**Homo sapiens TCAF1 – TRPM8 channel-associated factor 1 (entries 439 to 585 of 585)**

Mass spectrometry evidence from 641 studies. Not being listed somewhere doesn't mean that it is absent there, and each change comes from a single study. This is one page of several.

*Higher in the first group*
* hepatocellular carcinoma tumor vs adjacent non-tumor tissue, in liver tissue from patients with hepatocellular carcinoma: 2.4× (n=124)
* LNCaP prostate cancer cells vs benign RWPE-1 cells, both in MEM, in human LNCaP prostate cancer cells vs human RWPE-1 benign prostate epithelial cells: 2.5× (n=3)
* day 15 of differentiation vs day 0, wild type, in human LUHMES cells differentiated towards neurons in culture: 2.6× (n=3)
* radioresistant vs parental (radiosensitive), in human MDA-MB-231 triple-negative breast cancer cells: 1.7× (n=3)
* PMA (96 h) vs untreated, in human MO3.13 oligodendroglial cell line: 1.8× (n=3)
* IGF1 supplementation vs none, day 3 of differentiation, in primary human myotubes differentiated in culture from skeletal muscle myoblasts in serum-free medium: 2× (n=4)
* IGF1 supplementation vs none, day 5 of differentiation, in primary human myotubes differentiated in culture from skeletal muscle myoblasts in serum-free medium: 1.8× (n=4)
* day 10 vs day 1 of differentiation, without IGF1, in primary human myotubes differentiated in culture from skeletal muscle myoblasts in serum-free medium: 2.9× (n=4)
* day 10 vs day 1 of differentiation, with IGF1, in primary human myotubes differentiated in culture from skeletal muscle myoblasts in serum-free medium: 1.9× (n=4)
* ALKAL2 (24 h) vs untreated, in human NB1 neuroblastoma cells: 1.3× (n=2)
* ONECUT2 induction with doxycycline vs uninduced, in human NCI-H510 small cell lung cancer cells with doxycycline-inducible ONECUT2: 3× (n=4)
* DOT1L inhibitor plus EZH2 inhibitor vs DMSO, in human OCI-Ly8 diffuse large B cell lymphoma cells: 1.6× (n=4)
* PC3 prostate cancer cells vs benign RWPE-1 cells, both in MEM, in human PC3 prostate cancer cells vs human RWPE-1 benign prostate epithelial cells: 3.2× (n=3)
* STAU1 knockdown vs control, in human RD embryonal rhabdomyosarcoma cells: 3× (n=3)
* 48 h after enzymatic dissociation vs undissociated monolayer, in human induced pluripotent stem cell-derived retinal pigment epithelium monolayers: 1.4× (n=3)
* FT671 vs DMSO, undifferentiated, in human SH-SY5Y neuroblastoma cells: 1.7× (n=3)
* VZV infection (22 h) vs uninfected, in human SK-N-BE2 neuroblastoma cells: 1.7× (n=4)
* VZV infection (30 h) vs uninfected, in human SK-N-BE2 neuroblastoma cells: 1.6× (n=4)
* 4 days vs 0 min of differentiation, in human pluripotent stem cells differentiating into cerebral organoids: 1.7× (n=4)
* 8 days vs 0 min of differentiation, in human pluripotent stem cells differentiating into cerebral organoids: 1.7× (n=4)
* EZH2 inhibitor vs DMSO, in human SU-DHL-6 diffuse large B cell lymphoma cells: 1.5× (n=4)
* DOT1L inhibitor plus EZH2 inhibitor vs DMSO, in human SU-DHL-6 diffuse large B cell lymphoma cells: 1.5× (n=4)
* 2% DMSO vs N2B27 medium without DMSO, in human naive pluripotent stem cells differentiated in 2D culture toward trophectoderm: 2.6×
* 1 nM R1881 for 14 h vs DMSO, in human VCaP prostate cancer cells after 2 days in hormone-deprived medium: 2.6× (n=3)
* 1 nM R1881 for 28 h vs DMSO, in human VCaP prostate cancer cells after 2 days in hormone-deprived medium: 2.5× (n=3)

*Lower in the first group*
* CR-1-31-B (10 nM, 36 h) vs DMSO, in BRAF-inhibitor-resistant human A375R melanoma cells selected with PLX4032: 2.4× (n=4)
* PR8 wild-type influenza A virus infection vs mock, in human A549 cells: 3.4× (n=6)
* PR8 virus with NS1 F103/M106 infection vs mock, in human A549 cells: 2.9× (n=6)
* tubercidin vs DMSO, SARS-CoV infected, in human A549-ACE2 cells: 1.8× (n=4)
* SARS-CoV-2 infection vs mock, in primary human brain astrocytes cultured from healthy cortical tissue: 1.3× (n=3)
* 24 h after induction vs uninduced, both DMSO vehicle, in chromatin fraction of human BLaER1 cells: 2× (n=3)
* prototypic OROV BeAn infection vs mock, in brain organoids derived from human induced pluripotent stem cells: 5.8× (n=3)
* novel reassortant OROV infection vs mock, in brain organoids derived from human induced pluripotent stem cells: 4.1× (n=3)
* hESC-macrophage engraftment vs no macrophages, day 3, in engineered cardiac microtissues from human embryonic stem cell-derived cardiomyocytes and fibroblasts: 1.6× (n=7)
* Plasmax vs DMEM culture medium, in human CRL-1620 brain cancer cells: quantified only in DMEM (n=3)
* everolimus vs DMSO, in CT5-3hTERT cancer-associated fibroblast spheroids: 1.6× (n=3)
* 17-AAG vs DMSO, in CHIP knockout cells, in human cultured cell line: 2.1× (n=3)
* Torin vs DMSO, in cultured human cells (FamC set): 1.4× (n=4)
* Torin vs DMSO, in cultured human cells (FamB set): 1.5× (n=4)
* cysteine vs untreated, in human cultured cells: 1.7× (n=3)
* 120 days of differentiation vs undifferentiated stem cells, in human neocortex-derived neuroepithelial stem cell cultures: 2.1× (n=2)
* GC7 vs untreated, in human DU145 prostate cancer cells: 1.9× (n=3)
* polychromatophilic stage vs late basophilic stage, in FACS-sorted erythroid cells from in vitro differentiation of human CD34+ hematopoietic stem and progenitor cells: 1.7× (n=4)
* 40 µM berberine vs DMSO control, in human HCT116 colon cancer cells: quantified only in control (n=3, technical repeats)
* indisulam (24 h) vs DMSO, in human HCT116 cells: 1.8× (n=6)
* MRPS27 knockout vs wild type, in human HEK293 cells: 3.1× (n=4)
* BI03058451 (1 µM, 24 h) vs DMSO, in human HEK293 cells: 2.1× (n=3)
* cycloheximide (100 µg/ml, 24 h) vs DMSO, in human HEK293 cells: 2.3× (n=3)
* CC-885 (1 µM, 24 h) vs DMSO, in human HEK293 cells: 2.1× (n=3)
* COX6B1 knockout vs wild type, in human HEK293 cells: 1.8× (n=3)
* hypoxia (1% O2, 1 week) vs normoxia (21% O2), in human HEK293 wild-type cells: 3× (n=3)
* doxycycline-induced SPG7 E409Q vs uninduced (DMSO), in human HEK cells with inducible His-tagged SPG7: 1.7× (n=5)
* chronic heat stress 39 °C for 1 day vs 37 °C, Hsp90β knockout, in human HEK293T cells: 1.5× (n=3)
* DMAC1 knockout vs wild type, in human HEK293T cells: 2.3× (n=3)
* NDUFA8 knockout vs wild type, in human HEK293T cells: 1.6× (n=3)
* NDUFAF4 knockout vs wild type, in human HEK293T cells: 1.6× (n=3)
* PNPLA3-I148M vs wild-type PNPLA3, in human Hep3B hepatoma cells with endogenous PNPLA3 (HiBiT-tagged): 1.3× (n=8)
* HNF4A DNA-binding domain deletion vs wild type, at day 9, in hepatic progenitor cells (day 9 of differentiation) derived from human embryonic stem cells: quantified only in Day 9 WT (n=4)
* HNF4A SUMO consensus motif mutant (K365R, D367A) vs wild type, at day 9, in hepatic progenitor cells (day 9 of differentiation) derived from human embryonic stem cells: quantified only in Day 9 WT (n=4)
* HNF4A DNA-binding domain deletion vs wild type, at day 16, in immature hepatocytes (day 16 of differentiation) derived from human embryonic stem cells: quantified only in Day 16 WT (n=4)
* MVA infection (18 h) vs mock-infected, in human HFFF-TERT telomerase-immortalised foreskin fibroblasts: 1.5× (n=2)
* MVA infection with cytosine arabinoside (18 h) vs mock-infected, in human HFFF-TERT telomerase-immortalised foreskin fibroblasts: 1.3× (n=2)
* narciclasine (24 h) vs DMSO, in human HMC3 microglial cells: 5.3× (n=3)
* Torin2 (24 h) vs DMSO, in human HMC3 microglial cells: 2.4× (n=3)
* PHD2 and GSTP1 double knockout vs control, in human HT29 colorectal cancer cells: 1.7× (n=3)
* Zika virus infection vs mock, in empty-vector control cells, in human Huh7.5 hepatoma cells transduced with lentivirus: 2.8× (n=4)
* dengue virus 2 infection vs mock, in empty-vector control cells, in human Huh7.5 hepatoma cells transduced with lentivirus: 1.8× (n=5)
* hypoxia (24 h) vs normoxia, both vehicle control, in human HUVEC-CS endothelial cells cultured in SILAC medium: 7.1× (n=3)
* Inflachromene (5 days) vs untreated, in proliferative early-passage human IMR90 lung fibroblasts: 1.6× (n=3)
* DMAG-17 (3 days) vs untreated, in proliferative early-passage human IMR90 lung fibroblasts: 2.8× (n=3)
* H1N1 (MOI 5, 48 h) vs mock infection, in human iPSC-derived (KOLF2.1J) neurons differentiated for 21 days: 1.5× (n=3)
* day 4 of differentiation vs day 0 iPSCs, in human Ff-I01 iPSCs differentiated into hepatocyte-like cells in 2D culture: 1.5× (n=2)
* day 7 of differentiation vs day 0 iPSCs, in human Ff-I01 iPSCs differentiated into hepatocyte-like cells in 2D culture: 1.5× (n=3)
* PMA vs untreated, in SNORD98-inactivated cells, in human K562 cells with SNORD98 gene inactivated: 1.6× (n=4)
* differentiation day 1 (24 h) vs proliferating myoblasts (day -1), in immortalized human KM155C25 skeletal muscle satellite cells: 1.4× (n=3)
* compound T (48 h) vs DMSO, in human LNCaP cells: 5.2× (n=3)
* human plasma-like medium vs conventional DMEM, both in 2D culture, in human MCF-7 breast cancer cells: 1.6× (n=4)
* long-term estrogen-deprived (LTED) vs parental, both serum-starved and unstimulated, in human MCF7 breast cancer cells: 2× (n=3)
* tamoxifen-resistant (TAMR) vs parental, both serum-starved and unstimulated, in human MCF7 breast cancer cells: 2× (n=3)
* long-term estrogen-deprived (LTED) cells in their own estrogen-free medium vs parental cells in normal medium, in human MCF7 breast cancer cells: 2.6× (n=3)
* long-term estrogen deprivation vs parental regular medium, in human MCF7 breast cancer cells: 2× (n=3)
* CD44 siRNA knockdown vs control, in human MDA-MB-231 breast cancer cells: 1.4× (n=3)
* palbociclib (7 days) vs DMSO, in serum-containing medium, in human MDA-MB-231 breast cancer cells: 1.6× (n=2)
* palbociclib (7 days) vs DMSO, serum-free medium for the last 24 h, in human MDA-MB-231 breast cancer cells: 1.6× (n=3)
* palbociclib (7 days) vs DMSO, in serum-free culture medium of human MDA-MB-231 breast cancer cells: 1.7× (n=3)
* TR-57 (150 nM, 48 h) vs DMSO vehicle, in human MDA-MB-231 triple-negative breast cancer cells: 2.3× (n=11)
* doxycycline-induced CTTN knockdown vs uninduced, in Mel-167 circulating melanoma tumor cell line with doxycycline-inducible CTTN shRNA: 1.7× (n=3)
* JPH203 vs untreated, in human MIA PaCa-2 pancreatic cancer cells: 1.4× (n=3)
* E14 (1 µM, 18 h) vs DMSO, in human MM.1S multiple myeloma cells: 2.1× (n=4)
* PROTAC 5a1 plus PROTAC 43 pretreatment vs DMSO pretreatment, both followed by a1dj (10 nM, 2 h), in human MV4-11 leukemia cells: 1.8× (n=4)
* ALKAL2 with lorlatinib vs ALKAL2 alone, 24 h, in human NB1 neuroblastoma cells: 1.8× (n=2)
* IFN-γ (48 h) vs no IFN-γ, both with negative control siRNA, in human NCI-H1944 lung adenocarcinoma cells: 1.4× (n=3)
* IFN-γ (48 h) vs no IFN-γ, both with PTP4A1 siRNA, in human NCI-H1944 lung adenocarcinoma cells: 1.5× (n=3)
* doxycycline-induced CDS2 knockout vs DMSO vehicle, in human OMM2.5 uveal melanoma cells expressing Cas9 with a doxycycline-inducible CDS2 sgRNA: 1.7× (n=3)
* day 59 duct-like organoids vs day 13 pancreatic progenitors, in pancreatic cells differentiated in vitro from human embryonic stem cell line HUES8: 1.4× (n=3)
* 500 nM brequinar (7 days) vs DMSO, in human PaTu-8902 pancreatic cancer cells: 2.2× (n=3)
* 5 uM brequinar (7 days) vs DMSO, in human PaTu-8902 pancreatic cancer cells: 3× (n=3)
* compound T (48 h) vs DMSO, in human PC3 cells: 4.4× (n=3)
* β-boswellic acid (50 µM, 48 h) vs untreated, in human PC-3 prostate cancer cells: 2× (n=3)
* 10 µM TBBPA vs DMSO (8 days), in in vitro differentiated human SGBS adipocytes: 2.7× (n=4)
* differentiation for 10 days vs undifferentiated, wild type, in human SH-SY5Y neuroblastoma cells: 2.1× (n=3)
* hypoxia vs normoxia, both at pH 6.4, in human SW1222 colorectal cancer cells: 1.9× (n=3)
* acidic pH 6.4 vs pH 7.4, both in hypoxia, in human SW1222 colorectal cancer cells: 2.9× (n=3)
* SW620 vs SW480 cells, in human SW620 colorectal adenocarcinoma cells vs human SW480 colorectal adenocarcinoma cells: 1.3× (n=3)
* DON vs untreated, in human U1 promonocytic cells latently infected with HIV-1: 1.3× (n=3)
* laminar vs oscillatory shear stress, in human umbilical vein endothelial cells (HUVEC) cultured under flow or static conditions: 1.5× (n=4)
* etoposide-resistant WERI-ETOR vs parental WERI-RB1, in human WERI-RB1 retinoblastoma cells: 1.9× (n=5)

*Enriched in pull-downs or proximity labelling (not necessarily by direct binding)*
* FLAG-SPSB1 pull-down vs empty vector pull-down, in anti-FLAG pull-downs from human 293FT cells: quantified only in SPSB1 bait (n=4)
* GST-Spike tail (1237-1273) pull-down vs GST alone, in glutathione-Sepharose pull-downs from human 293T cell lysate: 64× (n=3)
* GST-Spike distal tail (1255-1273) pull-down vs GST alone, in glutathione-Sepharose pull-downs from human 293T cell lysate: 11× (n=3)
* sHA1 pull-down vs biotin alone, in pull-downs with NeutrAvidin beads from lysates of human bone marrow stromal cells: quantified only in sHA1 (n=5)
* ppsHA pull-down vs biotin alone, in pull-downs with NeutrAvidin beads from lysates of human bone marrow stromal cells: quantified only in ppsHA (n=5)
* 3xFLAG-AMBRA1 pull-down vs 3xFLAG alone, both with pevonedistat, in anti-FLAG pull-downs from human CHLA-266 atypical teratoid rhabdoid tumor cells: quantified only in CHLA266 AMBRA1 inhibitor (n=5)
* BirA*-GR pull-down vs BirA* alone, both with dexamethasone, in BioID streptavidin pull-downs of BirA*-GR from human Flp-In T-REx 293 cells vs streptavidin pull-downs of BirA* control from human Flp-In T-REx 293 cells: 9.3× (n=2)
* RPN11-tag pull-down vs untagged wild-type control, both crosslinked, in streptavidin pull-downs from human HCT116 cells: 4.7× (n=2)
* ubiquitin bait vs empty beads, in affinity enrichments from human HEK293 cell extracts: 55× (n=3)
* pS65-ubiquitin bait vs empty beads, in affinity enrichments from human HEK293 cell extracts: 27× (n=3)
* non-hydrolyzable pS65-ubiquitin bait vs empty beads, in affinity enrichments from human HEK293 cell extracts: 33× (n=3)
* L444P GCase pull-down vs empty vector control, in anti-FLAG pull-downs from human Flp-In T-REx HEK293 cells inducibly expressing V5-FLAG-tagged GCase or empty vector: 3.4× (n=2)
* Flag-ZUP1 wild type pull-down vs empty vector pull-down, in anti-Flag pull-downs from human HEK293 cells: quantified only in ZUP1 WT (n=4)
* Flag-ZUP1 CA mutant pull-down vs empty vector pull-down, in anti-Flag pull-downs from human HEK293 cells: quantified only in ZUP1 CA (n=4)
* CPOX-HA pull-down vs mock, in anti-HA pull-downs from human HEK293 cells: 2× (n=4)
* Halo-SAP25 1-200 pull-down vs Halo alone, in Halo-tag affinity purifications from transiently transfected human 293T cells: quantified only in SAP25 1-200 (n=2)
* Halo-SAP25 del110-119 pull-down vs Halo alone, in Halo-tag affinity purifications from transiently transfected human 293T cells: quantified only in SAP25 del110-119 (n=3)
* Halo-SAP25 del21-40 pull-down vs Halo alone, in Halo-tag affinity purifications from transiently transfected human 293T cells: quantified only in SAP25 del21-40 (n=3)
* Halo-SAP25 LL149-150AA pull-down vs Halo alone, in Halo-tag affinity purifications from transiently transfected human 293T cells: quantified only in SAP25 LL149-150AA (n=3)
* TwinStrep-AMPK alpha1 pull-down vs vector control pull-down, in Strep affinity pull-downs from human HEK293T cells: 6.7× (n=3)
* ubiquitin pull-down vs empty beads, in Strep-Tactin pull-downs from human HEK293T cell lysate: 20× (n=3)
* Strep-tagged ubiquitin pull-down vs empty beads, in Strep-Tactin pull-downs from human HEK293T whole cell extract: 42× (n=3)
* BBS6-GFP pull-down vs GFP alone, in anti-GFP pull-downs from human HEK293T cells transfected with GFP constructs: quantified only in BBS6 bait (n=4)
* wild-type SGTA-BioID2 vs Myc-BioID2, in streptavidin pull-downs of biotinylated proteins from SGTA-knockout human HepG2 cells expressing BioID2 fusions: 2.5× (n=3)
* substrate-binding mutant SGTA-BioID2 vs Myc-BioID2, in streptavidin pull-downs of biotinylated proteins from SGTA-knockout human HepG2 cells expressing BioID2 fusions: 2.5× (n=3)
* HBc-HA pull-down vs empty vector control pull-down, in anti-HA pull-downs from human HepG2-NTCP cells transfected with empty vector or HA-tagged hepatitis B virus core protein: quantified only in HBc-HA (n=3)
* POU5F1B-HA pull-down vs GFP control, in anti-HA pull-downs from human HT29 colorectal cancer cells with doxycycline-induced transgene: 2.7× (n=3)
* ubiquitin bait vs empty beads, in affinity enrichments from human SH-SY5Y cell extracts: 130× (n=3)
* pS65-ubiquitin bait vs empty beads, in affinity enrichments from human SH-SY5Y cell extracts: 53× (n=3)
* non-hydrolyzable pS65-ubiquitin bait vs empty beads, in affinity enrichments from human SH-SY5Y cell extracts: 95× (n=3)
* RNF4-TULIP2 pull-down vs RNF4-TULIP2-ΔGG pull-down, in Ni-NTA pull-downs of RNF4-TULIP2 constructs from human U2OS cells: quantified only in RNF4-TULIP2 (n=2)

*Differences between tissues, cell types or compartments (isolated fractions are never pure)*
* fibroblasts vs iPSCs, in Homo sapiens: 1.4× higher (n=3)
* foreskin fibroblasts vs HS980 embryonic stem cells, in Homo sapiens: 1.6× higher (n=3)
* HepG2 cells vs PH5CH hepatocytes, in Homo sapiens: 2.4× higher (n=3)
* HUVECs vs iPSCs, in Homo sapiens: 1.9× higher (n=3)
* KURAMOCHI vs OVSAHO cells, in Homo sapiens: 2× lower (n=6)
* islets vs exocrine tissue, non-pregnant, in Homo sapiens: 2.5× higher (n=6)
* RKO cells vs iPSCs, in Homo sapiens: 2.4× higher (n=3)
* fibroblast-like synoviocytes vs mesenchymal stromal cells, in Homo sapiens: 1.9× lower (n=5)

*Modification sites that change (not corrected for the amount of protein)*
* K434 ubiquitination (GlyGly-Lys) (Q9Y4C2): SARS-CoV-2 infection (24 h) vs mock, in human A549-ACE2 cells: 1.8× lower (n=4)